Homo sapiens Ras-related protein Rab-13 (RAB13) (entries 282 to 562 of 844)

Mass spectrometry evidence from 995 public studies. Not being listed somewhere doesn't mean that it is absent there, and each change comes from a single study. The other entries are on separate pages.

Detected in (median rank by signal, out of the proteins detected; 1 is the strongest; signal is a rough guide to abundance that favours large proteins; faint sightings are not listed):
SK-HEP-1 cells; #1600 of 3600 (1 study)
glioblastoma stem cells; #1500 of 2900 (2 studies, 900 to 2000)
bone marrow mesenchymal stromal cells; #1900 of 4800 (2 studies, 770 to 3000)
iPSC-derived neuronal cells; #2300 of 7600 (1 study)
trophectoderm-like cells; #2500 of 8600 (1 study)
OVCAR-8 cells; #2100 of 6300 (2 studies, 1300 to 3000)
brain microvascular endothelial cells; #1900 of 5100 (4 studies, 1100 to 2600)
pancreatic cancer cells; #2100 of 6300 (3 studies, 960 to 4100)
cultured cancer cells; #2500 of 8300 (1 study)
placenta barrier model; #2300 of 7000 (1 study)
monocyte-derived mature dendritic cells (Homo sapiens with Human alphaherpesvirus 1); #1700 of 3900 (1 study)
bronchoalveolar lavage fluid; #1500 of 3200 (2 studies, 1300 to 1800)
cerebral organoids; #2200 of 6500 (6 studies, 1500 to 3500)
HPAF-II cells; #1600 of 3400 (2 studies, 930 to 2300)
thyroid gland; #1800 of 4100 (2 studies, 990 to 2500)
PC-3 cells; #2200 of 6400 (9 studies, middle half 2100 to 2400)
THP-1 cells; #2000 of 5500 (12 studies, middle half 1100 to 2600)
Panc-1 cells; #2200 of 6600 (5 studies, 1700 to 3400)
fibroblasts (Homo sapiens with human cytomegalovirus); #2200 of 6600 (1 study)
SK-BR-3 cells; #2100 of 5600 (3 studies, 1200 to 3200)
HFFF-TERT fibroblasts (Homo sapiens with Human betaherpesvirus 5); #2300 of 7000 (2 studies, 1900 to 2700)
HEK293 cells; #2300 of 6800 (35 studies, middle half 1600 to 3000)
SaOS-2 cells; #2000 of 5400 (2 studies, 1500 to 2500)
differentiated neurons; #1600 of 3200 (1 study)
MRC-5 cells (Homo sapiens with Simian adenovirus Y25 with Severe acute respiratory syndrome coronavirus 2); #2100 of 5900 (1 study)
colon; #1800 of 4400 (4 studies, 210 to 2900)
iPSC-derived neural cells; #2500 of 8300 (1 study)
patient-derived tumoroids; #2300 of 6600 (1 study)
colon organoids; #2400 of 7500 (1 study)
myocardium; #1500 of 2800 (1 study)
T-REx-293 cells; #2400 of 7100 (2 studies, 2000 to 2800)
aortic valve; #1700 of 3800 (1 study)
colorectal adenoma; #2200 of 6300 (2 studies, 1000 to 3400)
C-28/I2 cells; #1700 of 3800 (1 study)
prostate cancer organoids; #2400 of 7100 (1 study)
cholangiocytes; #2400 of 7500 (1 study)
iPS cells; #2400 of 7100 (2 studies)
T cells; #1900 of 4400 (1 study)
BE(2)-C cells; #2400 of 7400 (1 study)
DLD-1 cells; #2300 of 6600 (5 studies, 2100 to 2500)
SK-N-BE(2)-C cells; #2000 of 4700 (1 study)
double-positive cells; #2200 of 5800 (1 study)
RPE1 cells; #2000 of 4600 (3 studies, 1400 to 2600)
hepatocyte spheroids; #1700 of 3400 (2 studies, 1100 to 2300)
heart; #1700 of 3500 (4 studies, 500 to 2900)
skin; #2000 of 5000 (4 studies, 1100 to 2800)
fibroblastic foci; #1500 of 2700 (1 study)
HepaRG cells; #1400 of 2400 (1 study)
QBI-293 cells; #2500 of 7000 (1 study)
mature monocyte-derived dendritic cells (Homo sapiens with human herpesvirus 1); #1800 of 3800 (1 study)
tear fluid; #1600 of 3100 (3 studies, 1600 to 1700)
trophectoderm stem cells; #1600 of 3000 (1 study)
patient-derived glioblastoma cells; #1900 of 4100 (1 study)
choroid plexus organoids; #2400 of 6300 (1 study)
Huh7 cells (Homo sapiens with Dengue virus); #1300 of 1800 (1 study)
iPSC-derived astrocytes (Homo sapiens with JC polyomavirus); #2600 of 7600 (1 study)
UM-UC-3 cells; #2100 of 5200 (1 study)
low-density neutrophils; #1700 of 3200 (1 study)
KM12C cells; #2500 of 6800 (1 study)
esophagus; #2300 of 5800 (3 studies, 1800 to 2500)
monocyte-derived mature dendritic cells; #1900 of 3900 (1 study)
PNT1A cells; #2200 of 5300 (1 study)
SNU-C5 cells (Homo sapiens with Escherichia coli); #2900 of 9100 (1 study)
urothelial cells (Homo sapiens with BK polyomavirus); #2600 of 7500 (1 study)
HEK293T cells; #2300 of 5800 (31 studies, middle half 1900 to 2900)
OE33 cells; #2200 of 5500 (1 study)
teratoma; #1800 of 3400 (1 study)
HFF-1 cells; #2200 of 5400 (3 studies, 990 to 2500)
K562 cells; #2500 of 6900 (15 studies, middle half 2200 to 2700)
SUM159PT cells; #2300 of 5600 (5 studies, 1400 to 3400)
HGEK-16 gingival keratinocytes (Homo sapiens with Aggregatibacter actinomycetemcomitans); #1700 of 3300 (1 study)
hepatocytes; #2000 of 4500 (5 studies, 1700 to 2300)
monocyte-derived mature dendritic cells (Homo sapiens with Human alphaherpesvirus 2); #1900 of 3900 (1 study)
KM12SM cells; #2500 of 6700 (1 study)
urothelial cells; #2600 of 7500 (1 study)
AC16 cells (Homo sapiens with Severe acute respiratory syndrome coronavirus 2); #2000 of 4400 (1 study)
BT-474 cells; #2300 of 5800 (4 studies, 1600 to 3500)
SK-MEL-28 cells; #2500 of 7000 (2 studies, 1500 to 3600)
Panc 10.05 cells; #2300 of 5500 (1 study)
ovarian tumor; #2600 of 7300 (3 studies, 2500 to 3000)
iPSC-derived microglia; #2100 of 4800 (4 studies, 470 to 3700)
intestinal epithelial cell monolayers; #2300 of 5500 (1 study)
nasal epithelium ALI culture; #2000 of 4300 (1 study)
iPSC-derived midbrain progenitor cells; #2500 of 6700 (1 study)
neutrophils; #1700 of 3100 (4 studies, 1100 to 2400)
lung; #2200 of 5300 (4 studies, 560 to 3000)
cancer cell lines; #2600 of 6900 (2 studies, 2400 to 2700)
colon goblet cells; #2500 of 6800 (1 study)
iPSC-derived cardioids; #2100 of 4600 (1 study)
sonicate fluid; #1600 of 2700 (1 study)
NUGC-4 cells; #1500 of 2300 (1 study)
MCF10A cells; #2500 of 6800 (6 studies, 1800 to 3700)
enteroids; #2500 of 6300 (1 study)
OECM-1 cells; #2500 of 6700 (1 study)
RMG-1 cells; #1600 of 2500 (1 study)
nasal epithelium ALI culture (Homo sapiens with Severe acute respiratory syndrome coronavirus 2); #2000 of 4300 (1 study)
ReN-derived astrocytes; #1500 of 2300 (1 study)
cancer-associated fibroblasts; #2600 of 6700 (2 studies, 2500 to 2600)
HGEK-16 gingival keratinocytes (Homo sapiens with Aggregatibacter aphrophilus); #1800 of 3300 (1 study)
intracellular in epithelial cells (Pseudomonas aeruginosa with Homo sapiens); #2000 of 4200 (1 study)
AGS cells; #2300 of 5300 (3 studies, 2200 to 2400)
KGN cells; #2000 of 4100 (3 studies, 1900 to 2200)
olfactory neuroepithelial cells; #1700 of 2900 (1 study)
hTERT-BJ-5ta fibroblasts; #1500 of 2300 (1 study)
spleen; #1800 of 3200 (1 study)
RPTEC/TERT1 cells; #2000 of 4000 (1 study)
A549 cells (Homo sapiens with Influenza B virus); #2300 of 5300 (1 study)
A549-ACE2 cells (Homo sapiens with Severe acute respiratory syndrome coronavirus 2); #2400 of 5700 (3 studies, 1600 to 2800)
mature monocyte-derived dendritic cells; #1900 of 3800 (1 study)
H460 cells; #2200 of 4800 (2 studies, 1800 to 2500)
synovial fibroblasts; #2400 of 6000 (1 study)
liver; #2200 of 4800 (16 studies, middle half 1900 to 2500)
MDA-MB-468 cells; #2500 of 6200 (4 studies, 1900 to 3600)
A549-ACE2 cells; #2400 of 5700 (3 studies, 1600 to 2700)
SNU-C5 cells; #2800 of 8000 (1 study)
A2780 cells; #2700 of 7300 (3 studies, 2000 to 4300)
brain; #2300 of 5100 (2 studies, 180 to 4400)
A1847 cells; #2100 of 4400 (1 study)
glioblastoma tumor; #1800 of 3100 (1 study)
HaCaT cells (Homo sapiens with Human alphaherpesvirus 1); #2400 of 5800 (1 study)
OV81.2 cells; #2700 of 7200 (1 study)
HGEK-16 gingival keratinocytes; #1800 of 3100 (1 study)
2102Ep cells; #1800 of 3200 (1 study)
myotubes; #2000 of 3700 (2 studies, 1600 to 2300)
KYSE-270 cells; #2900 of 8300 (1 study)
OKF6/TERT1 cells; #2100 of 4100 (1 study)
gastric cancer cell lines; #2800 of 7500 (1 study)
temporal artery; #2100 of 4200 (1 study)
kidney tubulointerstitium; #2700 of 6800 (1 study)
monocytes; #1800 of 3000 (1 study)
epithelial cells; #1800 of 2900 (1 study)
kidney cortex; #2200 of 4600 (2 studies, 2000 to 2500)
AsPC-1 cells; #2400 of 5300 (2 studies, 2300 to 2500)
EBC-1 cells; #2800 of 7100 (1 study)
HPAC cells; #2600 of 6100 (1 study)
exocrine pancreas; #2500 of 5800 (2 studies)
skin organoid epidermis; #2800 of 7100 (1 study)
myoblasts (Homo sapiens with Zika virus); #1900 of 3300 (1 study)
H4 neuroglioma cells; #2000 of 3500 (1 study)
pancreatic neuroendocrine neoplasm; #2800 of 7000 (1 study)
HCT116 cells; #2500 of 5400 (29 studies, middle half 1800 to 2700)
mature monocyte-derived dendritic cells (Homo sapiens with human herpesvirus 2); #2100 of 3800 (1 study)
pluripotent stem cells; #2500 of 5600 (1 study)
HGEK-16 gingival keratinocytes (Homo sapiens with Aggregatibacter aphrophilus with Aggregatibacter actinomycetemcomitans); #1900 of 3300 (1 study)
kidney organoids; #2100 of 3800 (2 studies, 1900 to 2300)
breast; #2700 of 6600 (2 studies, 2000 to 3400)
HaCaT cells; #2400 of 4900 (6 studies, 1300 to 2700)
ERα-CALUX cells; #2300 of 4700 (1 study)
pancreatic ductal adenocarcinoma xenograft (Homo sapiens with Mus musculus); #1800 of 2800 (1 study)
WPMY-1 cells; #1900 of 3100 (1 study)
MCF7-TR cells; #1900 of 3100 (1 study)
THP-1 cells (Homo sapiens with Semliki Forest virus); #2400 of 4900 (1 study)
high-grade glioma; #2300 of 4600 (1 study)
SU.86.86 cells; #3000 of 7900 (1 study)
colorectal tumor; #2700 of 6100 (3 studies, 2200 to 2800)
lung tumor; #2400 of 5000 (2 studies, 2200 to 2700)
cardiac organoids; #2500 of 5200 (2 studies, 2100 to 2900)
rectal cancer; #2200 of 4000 (1 study)
EGI-1 cells; #2600 of 5800 (1 study)
SK-OV-3 cells; #2400 of 4800 (3 studies, 2000 to 2500)
induced neurons; #2800 of 6700 (4 studies, 1700 to 3900)
olfactory mucosa; #2000 of 3300 (1 study)
exocrine pancreas parenchyma; #1700 of 2500 (1 study)
iPSC-derived neurons; #2900 of 6900 (5 studies, 1400 to 5000)
peripheral blood mononuclear cells; #2800 of 6500 (2 studies)
stem cell-derived cardiomyocyte aggregates; #2200 of 4000 (1 study)
HMEC-1 cells; #2000 of 3300 (1 study)
pancreas; #2800 of 6200 (3 studies, 1400 to 4400)
A-498 cells; #3000 of 7400 (1 study)
GP2d cells; #2800 of 6200 (1 study)
organotypic epidermis; #2900 of 6700 (1 study)
NCI-H1568 cells; #3000 of 7200 (1 study)
KBM-7 cells; #3100 of 7500 (1 study)
honeycomb cyst airway; #2100 of 3500 (1 study)
skin tumor; #2900 of 6500 (1 study)
OMM2.5 cells; #2100 of 3400 (1 study)
TT cells; #3200 of 8100 (1 study)
HepG2 cells; #3000 of 7200 (15 studies, middle half 2500 to 3700)
LM2 cells; #3100 of 7400 (1 study)
pancreatic islets; #2700 of 5800 (2 studies, 2200 to 3300)
MUTZ-3 cells; #2300 of 4200 (1 study)
CD4+ T cells; #3100 of 7700 (1 study)
OCI cells; #1800 of 2600 (1 study)
SK-MEL-239 cells; #2500 of 4700 (1 study)
A549-ACE2 cells (Homo sapiens with Severe acute respiratory syndrome-related coronavirus); #2700 of 5700 (1 study)
T-ALL cells; #3100 of 7500 (1 study)
femoral artery; #2200 of 3600 (1 study)
pancreatic stroma; #2600 of 5300 (1 study)
stratum corneum; #2100 of 3500 (1 study)
KM12 cells; #2700 of 5500 (2 studies, 2200 to 3100)
diffuse intrinsic pontine glioma cells; #2200 of 3800 (1 study)
low-grade serous ovarian cancer cells; #2100 of 3400 (1 study)
brain organoids (Homo sapiens with Oropouche virus); #2600 of 5200 (1 study)
Capan-2 cells; #2500 of 4900 (1 study)
Expi293F cells; #2100 of 3400 (1 study)
Jurkat cells; #3300 of 8000 (2 studies, 2600 to 3900)
pancreatic tumor; #3200 of 7600 (1 study)
Ewing sarcoma cells; #3100 of 7300 (1 study)
craniopharyngioma; #2200 of 3600 (1 study)
neurons; #2800 of 5800 (1 study)
MOLM-13 cells; #3200 of 7600 (2 studies, 2400 to 4100)
hippocampus; #2600 of 5000 (2 studies, 2100 to 3200)
A549 cells (Homo sapiens with Human adenovirus C serotype 5); #2800 of 5600 (1 study)
frontal lobe; #2000 of 3000 (1 study)
SW620 cells; #3100 of 6800 (3 studies, 2000 to 4100)
SK-N-SH cells; #2200 of 3300 (1 study)
A549-hACE2 cells (Homo sapiens with Severe acute respiratory syndrome coronavirus 2); #3100 of 6700 (1 study)
H1975 cells; #2100 of 3000 (1 study)
ABC-1 cells; #2200 of 3300 (1 study)
GAMG cells; #3200 of 7000 (2 studies, 3000 to 3400)
brainstem; #2400 of 4000 (1 study)
iPSC-derived podocytes; #2200 of 3400 (1 study)
urothelial tumoroids; #2400 of 3800 (1 study)
A549-hACE2 cells; #3100 of 6700 (1 study)
A549 cells (Homo sapiens with Severe acute respiratory syndrome coronavirus 2); #2900 of 5500 (2 studies, 1700 to 4000)
LM3 cells; #2800 of 5300 (1 study)
iPSC-derived midbrain dopaminergic neurons; #3200 of 6800 (2 studies)
NALM-6 cells; #3500 of 8100 (1 study)
ovarian carcinoma; #2600 of 4400 (1 study)
cortical organoids; #2700 of 4900 (2 studies, 2100 to 3300)
H226 cells; #2200 of 3100 (1 study)
hESC-derived organoids; #3300 of 7200 (1 study)
Caco-2 cells; #2800 of 5200 (5 studies, 1300 to 4600)
QH cells; #2300 of 3500 (1 study)
HFF-1 cells (Homo sapiens with Human betaherpesvirus 5); #2800 of 5100 (1 study)
HFFF-TERT fibroblasts (Homo sapiens with Vaccinia virus); #3300 of 6900 (2 studies, 3200 to 3400)
N/TERT keratinocytes; #2700 of 4700 (1 study)
HFFF-TERT fibroblasts; #3300 of 6900 (2 studies, 3200 to 3300)
metastatic pancreatic ductal adenocarcinoma tumor; #3300 of 7000 (1 study)
iPSC-derived myoblasts; #3000 of 5700 (1 study)
myoblasts; #2300 of 3400 (1 study)
Ewing sarcoma xenograft tumors (Homo sapiens with Mus musculus); #3000 of 5600 (1 study)
prefrontal cortex; #3700 of 8500 (1 study)
blastocyst; #3100 of 5800 (1 study)
cultured breast cell line; #3400 of 6900 (1 study)
VCaP cells; #3200 of 6300 (2 studies, 2500 to 3900)
endothelial cells; #2700 of 4300 (1 study)
meibomian gland carcinoma cells; #2500 of 3800 (1 study)
iPSC-derived retinal pigment epithelium; #3600 of 7600 (1 study)
SW1990 cells; #3500 of 7000 (1 study)
HEL cells; #3100 of 5500 (1 study)
white matter; #3000 of 5200 (2 studies, 1700 to 4300)
MEL202 R625G-DEG cells; #3700 of 7900 (1 study)
HBEC3-KT cells; #2900 of 4600 (1 study)
HEL92.1.7 cells; #3200 of 5800 (1 study)
carotid atherosclerotic plaque; #2800 of 4400 (1 study)
dental pulp stem cells; #2800 of 4400 (1 study)
transplanted colon organoids; #3000 of 4700 (1 study)
MEG-01 cells; #3700 of 7300 (2 studies, 3300 to 4100)
SNU-423 cells; #3500 of 6600 (1 study)
Caco-2 cells (Homo sapiens with Severe acute respiratory syndrome coronavirus 2); #3100 of 5100 (4 studies, 1200 to 3500)
HUVEC-CS cells; #3300 of 5900 (1 study)
entorhinal cortex; #3000 of 4800 (1 study)
mammary xenograft tumor (Homo sapiens with Mus musculus); #4000 of 8100 (1 study)
MDA-MB-231-LM2 cells; #3300 of 5600 (1 study)
SK-N-BE(2) cells; #3700 of 6800 (2 studies, 3200 to 4200)
intestinal organoid monolayers (Homo sapiens with microbial community); #3600 of 6300 (1 study)
colon mucosa; #3200 of 4900 (1 study)
bronchial epithelial cells; #3100 of 4600 (2 studies, 2400 to 3700)
Merkel cell carcinoma xenograft tumor (Homo sapiens with Mus musculus); #4700 of 11000 (1 study)
AML cells; #3600 of 6200 (2 studies, 3400 to 3800)
medulloblastoma; #4000 of 7700 (2 studies, 3100 to 4900)
jejunal enteroids; #3800 of 6700 (1 study)
K029A cells; #3700 of 6600 (1 study)
heart left ventricle; #3800 of 6800 (2 studies, 3600 to 4000)
LS1034 cells; #4100 of 7900 (1 study)
H4 cells; #3500 of 5100 (1 study)
U1 cells (Homo sapiens with Human immunodeficiency virus 1); #3900 of 6400 (1 study)
OCI-AML5 cells; #3800 of 5900 (1 study)
cerebral cortex; #3800 of 5600 (1 study)
interventricular septum; #3700 of 5400 (1 study)
colorectal cancer organoids; #4000 of 6200 (1 study)
pelvis; #3800 of 5400 (1 study)
D283 Med cells; #5000 of 9600 (1 study)
iPSC-derived dopaminergic neurons; #4900 of 8800 (1 study)
SET-2 cells; #4000 of 5900 (1 study)
Hep3B2.1-7 cells; #4200 of 6600 (1 study)
fibroblasts (Homo sapiens with Murine respirovirus); #4500 of 7300 (1 study)
testis; #4000 of 5700 (1 study)
jejunal mucosa; #4300 of 6400 (1 study)
medulloblastoma tumor; #4900 of 8300 (1 study)